STX4 (Syntaxin-4), Bos taurus

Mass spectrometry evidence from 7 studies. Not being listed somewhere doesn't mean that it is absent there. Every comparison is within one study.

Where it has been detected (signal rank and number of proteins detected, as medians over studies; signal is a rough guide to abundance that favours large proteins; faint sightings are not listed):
- testis [#380 of 4400 (1 study)]
- arcuate nucleus [#1400 of 4300 (1 study)]
- kidney [#1800 of 5200 (1 study)]
- anterior pituitary [#1700 of 3800 (1 study)]
- myoblasts [#2300 of 4800 (1 study)]

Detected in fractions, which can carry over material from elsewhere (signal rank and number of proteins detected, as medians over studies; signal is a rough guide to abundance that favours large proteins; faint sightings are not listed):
- rod outer segments, membranes [#850 of 2900 (1 study)]

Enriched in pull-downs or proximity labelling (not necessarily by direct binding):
- anti-alpha4s pull-down vs OX8 control antibody pull-down [immunoprecipitates from bovine testis]: quantified only in anti-alpha4s (n=4)